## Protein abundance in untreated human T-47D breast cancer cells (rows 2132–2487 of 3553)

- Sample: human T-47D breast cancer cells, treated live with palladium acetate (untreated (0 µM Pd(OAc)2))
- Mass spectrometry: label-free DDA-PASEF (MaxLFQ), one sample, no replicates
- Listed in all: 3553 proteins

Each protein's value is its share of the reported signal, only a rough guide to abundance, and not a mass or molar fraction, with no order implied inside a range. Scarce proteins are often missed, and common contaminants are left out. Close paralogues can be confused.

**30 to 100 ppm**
gene	description
AAAS	Aladin
AAMP	Angio-associated migratory cell protein
ABCA3	Phospholipid-transporting ATPase ABCA3
ABCC11	ATP-binding cassette sub-family C member 11
ABCF2	ATP-binding cassette sub-family F member 2
ACAA2	3-ketoacyl-CoA thiolase, mitochondrial
ACOT9	Acyl-coenzyme A thioesterase 9, mitochondrial
ACP2	Lysosomal acid phosphatase
ACSS2	Acetyl-coenzyme A synthetase, cytoplasmic
ACTBL2	Beta-actin-like protein 2
AHCTF1	Protein ELYS
AKT1S1	Proline-rich AKT1 substrate 1
ALAD	Delta-aminolevulinic acid dehydratase
ALDH2	Aldehyde dehydrogenase, mitochondrial
ALDH5A1	Succinate-semialdehyde dehydrogenase, mitochondrial
ANKLE2	Ankyrin repeat and LEM domain-containing protein 2
AP2S1	AP-2 complex subunit sigma
ARF5	ADP-ribosylation factor 5
ARFGAP3	ADP-ribosylation factor GTPase-activating protein 3
ARHGAP35	Rho GTPase-activating protein 35
ARMC1	Armadillo repeat-containing protein 1
ASNS	Asparagine synthetase [glutamine-hydrolyzing]
ATP13A1	Endoplasmic reticulum transmembrane helix translocase
B3GAT3	Galactosylgalactosylxylosylprotein 3-beta-glucuronosyltransferase 3
BAIAP2L1	BAR/IMD domain-containing adapter protein 2-like 1
BCAT2	Branched-chain-amino-acid aminotransferase, mitochondrial
BCL2L13	Bcl-2-like protein 13
BCS1L	Mitochondrial chaperone BCS1
BMS1	Ribosome biogenesis protein BMS1 homolog
CA8	Carbonic anhydrase-related protein
CAMK2G	Calcium/calmodulin-dependent protein kinase type II subunit gamma
CCNK	Cyclin-K
CCS	Copper chaperone for superoxide dismutase
CD99	CD99 antigen
CDIPT	CDP-diacylglycerol--inositol 3-phosphatidyltransferase
CDK2	Cyclin-dependent kinase 2
CHMP4A	Charged multivesicular body protein 4a
CHTOP	Chromatin target of PRMT1 protein
CLASP2	CLIP-associating protein 2
CNOT1	CCR4-NOT transcription complex subunit 1
CNOT3	CCR4-NOT transcription complex subunit 3
CNOT9	CCR4-NOT transcription complex subunit 9
CNPY3	Protein canopy homolog 3
COLGALT1	Procollagen galactosyltransferase 1
COPS7A	COP9 signalosome complex subunit 7a
COPS7B	COP9 signalosome complex subunit 7b
CPSF1	Cleavage and polyadenylation specificity factor subunit 1
CPSF3	Cleavage and polyadenylation specificity factor subunit 3
CRELD2	Protein disulfide isomerase CRELD2
CRNKL1	Crooked neck-like protein 1
CRYBG1	Beta/gamma crystallin domain-containing protein 1
CSTF3	Cleavage stimulation factor subunit 3
CT45A6	Cancer/testis antigen family 45 member A6
CTSC	Dipeptidyl peptidase 1
CUL5	Cullin-5
CWF19L1	CWF19-like protein 1
DCAF8	DDB1- and CUL4-associated factor 8
DCTN3	Dynactin subunit 3
DDX27	Probable ATP-dependent RNA helicase DDX27
DECR2	Peroxisomal 2,4-dienoyl-CoA reductase [(3E)-enoyl-CoA-producing]
DEGS2	Sphingolipid delta(4)-desaturase/C4-monooxygenase DES2
DHRS7B	Dehydrogenase/reductase SDR family member 7B
DHX16	Pre-mRNA-splicing factor ATP-dependent RNA helicase DHX16
DHX30	ATP-dependent RNA helicase DHX30
DIPK2A	Divergent protein kinase domain 2A
DIS3	Exosome complex exonuclease RRP44
DKC1	H/ACA ribonucleoprotein complex subunit DKC1
DLGAP4	Disks large-associated protein 4
DNAJC13	DnaJ homolog subfamily C member 13
DNAJC3	DnaJ homolog subfamily C member 3
DNAJC5	DnaJ homolog subfamily C member 5
DNM2	Dynamin-2
DPP9	Dipeptidyl peptidase 9
DRG2	Developmentally-regulated GTP-binding protein 2
EARS2	Nondiscriminating glutamyl-tRNA synthetase EARS2, mitochondrial
EDF1	Endothelial differentiation-related factor 1
EFHD2	EF-hand domain-containing protein D2
EFL1	Elongation factor-like GTPase 1
ELP1	Elongator complex protein 1
EMC7	Endoplasmic reticulum membrane protein complex subunit 7
EMC8	ER membrane protein complex subunit 8
ENAH	Protein enabled homolog
EPB41L1	Band 4.1-like protein 1
EPHX2	Bifunctional epoxide hydrolase 2
ERAL1	GTPase Era, mitochondrial
ERLEC1	Endoplasmic reticulum lectin 1
ESRP2	Epithelial splicing regulatory protein 2
ETFDH	Electron transfer flavoprotein-ubiquinone oxidoreductase, mitochondrial
ETHE1	Persulfide dioxygenase ETHE1, mitochondrial
EXOC2	Exocyst complex component 2
EXOC7	Exocyst complex component 7
EXOSC2	Exosome complex component RRP4
EXOSC9	Exosome complex component RRP45
FAHD2A	Oxaloacetate tautomerase FAHD2A, mitochondrial
FAM118B	Protein FAM118B
FAM8A1	Protein FAM8A1
FAR1	Fatty acyl-CoA reductase 1
FBXL18	F-box/LRR-repeat protein 18
FKBP15	FK506-binding protein 15
FLAD1	FAD synthase
FN3KRP	Ketosamine-3-kinase
FNTA	Protein farnesyltransferase/geranylgeranyltransferase type-1 subunit alpha
FOXK1	Forkhead box protein K1
FUCA2	Plasma alpha-L-fucosidase
GATD1	Glutamine amidotransferase-like class 1 domain-containing protein 1
GCAT	2-amino-3-ketobutyrate coenzyme A ligase, mitochondrial
GCLC	Glutamate--cysteine ligase catalytic subunit
GDAP1	Ganglioside-induced differentiation-associated protein 1
GGCX	Vitamin K-dependent gamma-carboxylase
GGT1	Glutathione hydrolase 1 proenzyme
GLRX	Glutaredoxin-1
GNB4	Guanine nucleotide-binding protein subunit beta-4
GOLGA5	Golgin subfamily A member 5
GOLGB1	Golgin subfamily B member 1
GOLM1	Golgi membrane protein 1
GOLM2	Protein GOLM2
GOLPH3	Golgi phosphoprotein 3
GRHL2	Grainyhead-like protein 2 homolog
GRIPAP1	GRIP1-associated protein 1
GSE1	Genetic suppressor element 1
GTF3C4	General transcription factor 3C polypeptide 4
H2AC21	Histone H2A type 2-B
HAGH	Hydroxyacylglutathione hydrolase, mitochondrial
HDHD5	Haloacid dehalogenase-like hydrolase domain-containing 5
HGH1	Protein HGH1 homolog
HGS	Hepatocyte growth factor-regulated tyrosine kinase substrate
HLTF	Helicase-like transcription factor
HMGCS1	Hydroxymethylglutaryl-CoA synthase, cytoplasmic
HNRNPLL	Heterogeneous nuclear ribonucleoprotein L-like
HOOK1	Protein Hook homolog 1
HPCAL1	Hippocalcin-like protein 1
HSDL1	Inactive hydroxysteroid dehydrogenase-like protein 1
HSPA13	Heat shock 70 kDa protein 13
HSPA14	Heat shock 70 kDa protein 14
HTATIP2	Protein HTATIP2
IDH3B	Isocitrate dehydrogenase [NAD] subunit beta, mitochondrial
IFT27	Intraflagellar transport protein 27 homolog
IGF2R	Cation-independent mannose-6-phosphate receptor
IRF2BP1	Interferon regulatory factor 2-binding protein 1
IST1	IST1 homolog
ITGA2	Integrin alpha-2
ITGA6	Integrin alpha-6
ITGB4	Integrin beta-4
JMJD6	Bifunctional arginine demethylase and lysyl-hydroxylase JMJD6
KIF2A	Kinesin-like protein KIF2A
L2HGDH	L-2-hydroxyglutarate dehydrogenase, mitochondrial
LAMTOR2	Ragulator complex protein LAMTOR2
LARP7	La-related protein 7
LEO1	RNA polymerase-associated protein LEO1
LRRFIP1	Leucine-rich repeat flightless-interacting protein 1
LSR	Lipolysis-stimulated lipoprotein receptor
LUC7L	Putative RNA-binding protein Luc7-like 1
LYPLAL1	Lysophospholipase-like protein 1
LZIC	Protein LZIC
MAN2B1	Lysosomal alpha-mannosidase
MAPK14	Mitogen-activated protein kinase 14
MARCHF5	E3 ubiquitin-protein ligase MARCHF5
MED14	Mediator of RNA polymerase II transcription subunit 14
METAP1	Methionine aminopeptidase 1
METAP2	Methionine aminopeptidase 2
METTL13	eEF1A lysine and N-terminal methyltransferase
METTL26	Methyltransferase-like 26
METTL3	N(6)-adenosine-methyltransferase catalytic subunit METTL3
MFN1	Mitofusin-1
MIA2	Melanoma inhibitory activity protein 2
MINDY1	Ubiquitin carboxyl-terminal hydrolase MINDY-1
MMS19	MMS19 nucleotide excision repair protein homolog
MOV10	Helicase MOV-10
MPST	3-mercaptopyruvate sulfurtransferase
MRPL13	Large ribosomal subunit protein uL13m
MRPL17	Large ribosomal subunit protein bL17m
MRPL24	Large ribosomal subunit protein uL24m
MRPL32	Large ribosomal subunit protein bL32m
MRPL38	Large ribosomal subunit protein mL38
MRPL40	Large ribosomal subunit protein mL40
MRPL48	Large ribosomal subunit protein mL48
MRTO4	mRNA turnover protein 4 homolog
MTX1	Metaxin-1
MYH14	Myosin-14
MYO1D	Unconventional myosin-Id
NADK2	NAD kinase 2, mitochondrial
NAE1	NEDD8-activating enzyme E1 regulatory subunit
NCAPG	Condensin complex subunit 3
NCEH1	Neutral cholesterol ester hydrolase 1
NDUFA12	NADH dehydrogenase [ubiquinone] 1 alpha subcomplex subunit 12
NDUFA3	NADH dehydrogenase [ubiquinone] 1 alpha subcomplex subunit 3
NDUFB8	NADH dehydrogenase [ubiquinone] 1 beta subcomplex subunit 8, mitochondrial
NDUFC2	NADH dehydrogenase [ubiquinone] 1 subunit C2
NDUFS5	NADH dehydrogenase [ubiquinone] iron-sulfur protein 5
NDUFS6	NADH dehydrogenase [ubiquinone] iron-sulfur protein 6, mitochondrial
NELFCD	Negative elongation factor C/D
NFATC2IP	NFATC2-interacting protein
NFIC	Nuclear factor 1 C-type
NFU1	NFU1 iron-sulfur cluster scaffold homolog, mitochondrial
NHLRC2	NHL repeat-containing protein 2
NLRP2	NACHT, LRR and PYD domains-containing protein 2
NOC3L	Nucleolar complex protein 3 homolog
NTMT1	N-terminal Xaa-Pro-Lys N-methyltransferase 1
NUBPL	Iron-sulfur cluster transfer protein NUBPL
NUDCD3	NudC domain-containing protein 3
NUFIP2	FMR1-interacting protein NUFIP2
NUP160	Nuclear pore complex protein Nup160
NUP50	Nuclear pore complex protein Nup50
NUP85	Nuclear pore complex protein Nup85
NXF1	Nuclear RNA export factor 1
OAS2	2'-5'-oligoadenylate synthase 2
OASL	2'-5'-oligoadenylate synthase-like protein
ODR4	Protein odr-4 homolog
OGT	UDP-N-acetylglucosamine--peptide N-acetylglucosaminyltransferase 110 kDa subunit
OLFML3	Olfactomedin-like protein 3
OSGEP	tRNA N6-adenosine threonylcarbamoyltransferase
OVCA2	Esterase OVCA2
OXSM	3-oxoacyl-[acyl-carrier-protein] synthase, mitochondrial
PACSIN2	Protein kinase C and casein kinase substrate in neurons protein 2
PARD6B	Partitioning defective 6 homolog beta
PARP14	Protein mono-ADP-ribosyltransferase PARP14
PCCA	Propionyl-CoA carboxylase alpha chain, mitochondrial
PDCL3	Phosducin-like protein 3
PDF	Peptide deformylase, mitochondrial
PEX11B	Peroxisomal membrane protein 11B
PEX19	Peroxisomal biogenesis factor 19
PFAS	Phosphoribosylformylglycinamidine synthase
PGM2	Phosphopentomutase
PI4K2A	Phosphatidylinositol 4-kinase type 2-alpha
PIGT	GPI-anchor transamidase component PIGT
PIN4	Peptidyl-prolyl cis-trans isomerase NIMA-interacting 4
PLD3	5'-3' exonuclease PLD3
PLOD2	Procollagen-lysine,2-oxoglutarate 5-dioxygenase 2
PLRG1	Pleiotropic regulator 1
PLXNB2	Plexin-B2
PNPT1	Polyribonucleotide nucleotidyltransferase 1, mitochondrial
POLR1C	DNA-directed RNA polymerases I and III subunit RPAC1
POLR2B	DNA-directed RNA polymerase II subunit RPB2
PPFIA1	Liprin-alpha-1
PPIE	Peptidyl-prolyl cis-trans isomerase E
PPIG	Peptidyl-prolyl cis-trans isomerase G
PPIL3	Peptidyl-prolyl cis-trans isomerase-like 3
PPOX	Protoporphyrinogen oxidase
PPP1R12A	Protein phosphatase 1 regulatory subunit 12A
PPP1R13L	RelA-associated inhibitor
PPP2R1B	Serine/threonine-protein phosphatase 2A 65 kDa regulatory subunit A beta isoform
PPP2R5C	Serine/threonine-protein phosphatase 2A 56 kDa regulatory subunit gamma isoform
PPP4R3A	Serine/threonine-protein phosphatase 4 regulatory subunit 3A
PPP6C	Serine/threonine-protein phosphatase 6 catalytic subunit
PREPL	Prolyl endopeptidase-like
PREX1	Phosphatidylinositol 3,4,5-trisphosphate-dependent Rac exchanger 1 protein
PRKAG1	5'-AMP-activated protein kinase subunit gamma-1
PRPF3	U4/U6 small nuclear ribonucleoprotein Prp3
PRPS1	Ribose-phosphate pyrophosphokinase 1
PRPSAP1	Phosphoribosyl pyrophosphate synthase-associated protein 1
PSMD10	26S proteasome non-ATPase regulatory subunit 10
PSME4	Proteasome activator complex subunit 4
PSMG3	Proteasome assembly chaperone 3
PTDSS1	Phosphatidylserine synthase 1
PTMA	Prothymosin alpha
PTPN23	Tyrosine-protein phosphatase non-receptor type 23
PTRHD1	Putative peptidyl-tRNA hydrolase PTRHD1
PYGL	Glycogen phosphorylase, liver form
RAB22A	Ras-related protein Rab-22A
RAB23	Ras-related protein Rab-23
RABL3	Rab-like protein 3
RACGAP1	Rac GTPase-activating protein 1
RAP2B	Ras-related protein Rap-2b
RBBP5	Retinoblastoma-binding protein 5
RBM10	RNA-binding protein 10
RBM27	RNA-binding protein 27
RCC1L	RCC1-like G exchanging factor-like protein
REEP3	Receptor expression-enhancing protein 3
RHBDD2	Rhomboid domain-containing protein 2
RIGI	Antiviral innate immune response receptor RIG-I
RNF20	E3 ubiquitin-protein ligase BRE1A
RNF213	E3 ubiquitin-protein ligase RNF213
RNMT	mRNA cap guanine-N(7) methyltransferase
RPP30	Ribonuclease P protein subunit p30
RPS15	Small ribosomal subunit protein uS19
S100A16	Protein S100-A16
S100A4	Protein S100-A4
SAP18	Histone deacetylase complex subunit SAP18
SART1	U4/U6.U5 tri-snRNP-associated protein 1
SCRIB	Protein scribble homolog
SDF2	Stromal cell-derived factor 2
SDHC	Succinate dehydrogenase cytochrome b560 subunit, mitochondrial
SEC24A	Protein transport protein Sec24A
SFXN3	Sideroflexin-3
SH3BGRL3	SH3 domain-binding glutamic acid-rich-like protein 3
SKIC3	Superkiller complex protein 3
SLC1A4	Neutral amino acid transporter A
SLC27A4	Long-chain fatty acid transport protein 4
SLFN5	Schlafen family member 5
SMAP1	Stromal membrane-associated protein 1
SMARCE1	SWI/SNF-related matrix-associated actin-dependent regulator of chromatin subfamily E member 1
SMC4	Structural maintenance of chromosomes protein 4
SMCHD1	Structural maintenance of chromosomes flexible hinge domain-containing protein 1
SNAPIN	SNARE-associated protein Snapin
SNRPGP15	Putative small nuclear ribonucleoprotein G-like protein 15
SOAT1	Sterol O-acyltransferase 1
SORT1	Sortilin
SPAG5	Sperm-associated antigen 5
SPNS1	Protein spinster homolog 1
SRA1	Steroid receptor RNA activator 1
SREK1	Splicing regulatory glutamine/lysine-rich protein 1
STAT2	Signal transducer and activator of transcription 2
STK26	Serine/threonine-protein kinase 26
STRBP	Spermatid perinuclear RNA-binding protein
STRN	Striatin
SUMF1	Formylglycine-generating enzyme
SUPV3L1	ATP-dependent RNA helicase SUPV3L1, mitochondrial
TACC1	Transforming acidic coiled-coil-containing protein 1
TAP2	Antigen peptide transporter 2
TBC1D15	TBC1 domain family member 15
TDRKH	Tudor and KH domain-containing protein
TIAL1	Nucleolysin TIAR
TLE3	Transducin-like enhancer protein 3
TMED1	Transmembrane emp24 domain-containing protein 1
TMEM126A	Transmembrane protein 126A
TMEM214	Transmembrane protein 214
TMX4	Thioredoxin-related transmembrane protein 4
TOM1L1	TOM1-like protein 1
TOR1AIP2	Torsin-1A-interacting protein 2
TP53	Cellular tumor antigen p53
TP53RK	EKC/KEOPS complex subunit TP53RK
TRMT6	tRNA (adenine(58)-N(1))-methyltransferase non-catalytic subunit TRM6
TRNT1	CCA tRNA nucleotidyltransferase 1, mitochondrial
TSG101	Tumor susceptibility gene 101 protein
TTC39A	Tetratricopeptide repeat protein 39A
U2SURP	U2 snRNP-associated SURP motif-containing protein
UBA6	Ubiquitin-like modifier-activating enzyme 6
UBAP2	Ubiquitin-associated protein 2
UBE2R2	Ubiquitin-conjugating enzyme E2 R2
UBE2Z	Ubiquitin-conjugating enzyme E2 Z
UBL4A	Ubiquitin-like protein 4A
UFSP2	Ufm1-specific protease 2
UHRF1	E3 ubiquitin-protein ligase UHRF1
UQCC3	Ubiquinol-cytochrome-c reductase complex assembly factor 3
UROD	Uroporphyrinogen decarboxylase
USP13	Ubiquitin carboxyl-terminal hydrolase 13
USP9X	Ubiquitin carboxyl-terminal hydrolase 9X
VAC14	Protein VAC14 homolog
VASP	Vasodilator-stimulated phosphoprotein
VPS33B	Vacuolar protein sorting-associated protein 33B
VPS4A	Vacuolar protein sorting-associated protein 4A
WASF2	Actin-binding protein WASF2
WASHC3	WASH complex subunit 3
WASHC5	WASH complex subunit 5
WBP11	WW domain-binding protein 11
WDHD1	WD repeat and HMG-box DNA-binding protein 1
WDR44	WD repeat-containing protein 44
WDR45B	WD repeat domain phosphoinositide-interacting protein 3
WDR77	Methylosome protein WDR77
WIPI2	WD repeat domain phosphoinositide-interacting protein 2
XPNPEP3	Xaa-Pro aminopeptidase 3
XRCC4	DNA repair protein XRCC4
YLPM1	YLP motif-containing protein 1
ZC3H14	Zinc finger CCCH domain-containing protein 14
ZCCHC8	Zinc finger CCHC domain-containing protein 8
ZPR1	Zinc finger protein ZPR1